**Metabolites identified in Arabidopsis thaliana wild-type and Nit1 knockout plant tissue**

Whole Arabidopsis plants, either wild type or lacking the Nit1 amidase (At4g08790), were grown for about a month on half-strength MS medium or soil, then frozen, freeze-dried and extracted. Polar metabolites and lipids were profiled by liquid chromatography–tandem mass spectrometry. Nit1 hydrolyses deaminated glutathione, a damage product that forms when aminotransferases mistakenly act on the glutamyl amino group of glutathione. The enzyme is present in both plastids and cytosol through alternative start codons.

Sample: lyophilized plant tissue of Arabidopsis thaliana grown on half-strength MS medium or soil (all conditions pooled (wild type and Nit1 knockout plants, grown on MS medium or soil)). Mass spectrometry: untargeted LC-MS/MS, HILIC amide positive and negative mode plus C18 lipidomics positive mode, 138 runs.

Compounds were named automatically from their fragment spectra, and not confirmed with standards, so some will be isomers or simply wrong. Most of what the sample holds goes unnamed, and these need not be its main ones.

{"compound": "Sinapic acid", "runs found in": "136/138"}
{"compound": "Glutamine", "runs found in": "112/138"}
{"compound": "Arginine", "runs found in": "106/138"}
{"compound": "Glucoraphanin", "runs found in": "92/138"}
{"compound": "Histidine", "runs found in": "92/138"}
{"compound": "Pantothenic acid", "runs found in": "92/138"}
{"compound": "Allantoic acid", "runs found in": "87/138"}
{"compound": "Indolylmethyl glucosinolate", "runs found in": "85/138"}
{"compound": "Sinapoyl malate", "runs found in": "80/138"}
{"compound": "Sulforaphane", "runs found in": "76/138"}
{"compound": "Glutamic acid", "runs found in": "73/138"}
{"compound": "Phosphocholine", "runs found in": "68/138"}
{"compound": "Argininosuccinic acid", "runs found in": "64/138"}
{"compound": "Aspartic acid", "runs found in": "58/138"}
{"compound": "Phenylalanine", "runs found in": "55/138"}
{"compound": "Acetylagmatine", "runs found in": "52/138"}
{"compound": "Agmatine", "runs found in": "49/138"}
{"compound": "Glycerophosphocholine", "runs found in": "49/138"}
{"compound": "Citric acid", "runs found in": "47/138"}
{"compound": "Methionine sulfoxide", "runs found in": "47/138"}
{"compound": "Spermidine", "runs found in": "47/138"}
{"compound": "(Methylsulfanyl)octyl glucosinolate", "runs found in": "46/138"}
{"compound": "(Methylsulfinyl)hexyl glucosinolate", "runs found in": "46/138"}
{"compound": "(Methylsulfinyl)pentyl glucosinolate", "runs found in": "46/138"}
{"compound": "3-Methylthiopropyl glucosinolate", "runs found in": "46/138"}
{"compound": "5'-Methylthioadenosine", "runs found in": "46/138"}
{"compound": "7-Methylthioheptyl glucosinolate", "runs found in": "46/138"}
{"compound": "Choline", "runs found in": "46/138"}
{"compound": "Citrulline", "runs found in": "46/138"}
{"compound": "Dehydroascorbic acid", "runs found in": "46/138"}
{"compound": "Histidinol", "runs found in": "46/138"}
{"compound": "Indole-3-carboxylic acid", "runs found in": "46/138"}
{"compound": "Loliolide", "runs found in": "46/138"}
{"compound": "Methionine", "runs found in": "46/138"}
{"compound": "N-Acetyltryptophan", "runs found in": "46/138"}
{"compound": "N-Methyllysine", "runs found in": "46/138"}
{"compound": "N8-Acetylspermidine", "runs found in": "46/138"}
{"compound": "Nicotinamide", "runs found in": "46/138"}
{"compound": "Nicotinamide riboside", "runs found in": "46/138"}
{"compound": "Proline", "runs found in": "46/138"}
{"compound": "S-Adenosylhomocysteine", "runs found in": "46/138"}
{"compound": "S-Adenosylmethionine", "runs found in": "46/138"}
{"compound": "Serine", "runs found in": "46/138"}
{"compound": "Tryptophan", "runs found in": "46/138"}
{"compound": "4-Guanidinobutanoic acid", "runs found in": "44/138"}
{"compound": "N-Acetylputrescine", "runs found in": "44/138"}
{"compound": "7-Methylsulfinylheptyl isothiocyanate", "runs found in": "42/138"}
{"compound": "gamma-Glutamylcysteine", "runs found in": "42/138"}
{"compound": "N1-Acetylspermidine", "runs found in": "42/138"}
{"compound": "Threonic acid", "runs found in": "42/138"}
{"compound": "Malic acid", "runs found in": "41/138"}
{"compound": "(Methylsulfinyl)octyl glucosinolate", "runs found in": "40/138"}
{"compound": "Spermine", "runs found in": "40/138"}
{"compound": "Meglutol", "runs found in": "39/138"}
{"compound": "N6-Succinyladenosine", "runs found in": "38/138"}
{"compound": "N-Monomethylarginine", "runs found in": "37/138"}
{"compound": "Threonine", "runs found in": "37/138"}
{"compound": "Val-Glu", "runs found in": "36/138"}
{"compound": "UDP", "runs found in": "35/138"}
{"compound": "Glu-Gly", "runs found in": "34/138"}
{"compound": "Mucic acid", "runs found in": "34/138"}
{"compound": "Thymine", "runs found in": "34/138"}
{"compound": "Glucoiberin", "runs found in": "33/138"}
{"compound": "Phenylacetylglutamic acid", "runs found in": "32/138"}
{"compound": "Sinapine", "runs found in": "30/138"}
{"compound": "Antheraxanthin", "runs found in": "29/138"}
{"compound": "Azelaic acid", "runs found in": "29/138"}
{"compound": "Feruloylagmatine", "runs found in": "28/138"}
{"compound": "Glucolesquerellin", "runs found in": "28/138"}
{"compound": "Adenosine", "runs found in": "26/138"}
{"compound": "Phenylacetylglutamine", "runs found in": "24/138"}
{"compound": "Allantoin", "runs found in": "23/138"}
{"compound": "Tyrosine", "runs found in": "23/138"}
{"compound": "Riboflavin", "runs found in": "20/138"}
{"compound": "Erythritol", "runs found in": "18/138"}
{"compound": "gamma-Glutamylglutamic acid", "runs found in": "16/138"}
{"compound": "Syringaldehyde", "runs found in": "16/138"}
{"compound": "1-Isothiocyanato-8-methanesulfinyloctane", "runs found in": "15/138"}
{"compound": "gamma-Glutamylalanine", "runs found in": "13/138"}
{"compound": "5'-Deoxy-5'-(methylsulfinyl)adenosine", "runs found in": "11/138"}
{"compound": "Dihydroactinidiolide", "runs found in": "11/138"}
{"compound": "Feruloyl malate", "runs found in": "9/138"}
{"compound": "2-Amino-3,4,5,6-tetrahydroxyhexanal", "runs found in": "7/138"}
{"compound": "Cysteinylglycine", "runs found in": "7/138"}
{"compound": "FMN", "runs found in": "7/138"}
{"compound": "Guanine", "runs found in": "7/138"}
{"compound": "Thymidine", "runs found in": "7/138"}

Crucifer-specific chemistry is prominent, including many aliphatic and indolic glucosinolates, breakdown products such as sulforaphane, and sinapate esters like sinapoyl malate and sinapine. Polyamines and their acetylated or conjugated forms (agmatine, spermidine, spermine, feruloylagmatine) recur, as do glutathione-related compounds such as gamma-glutamylcysteine, cysteinylglycine and gamma-glutamyl dipeptides.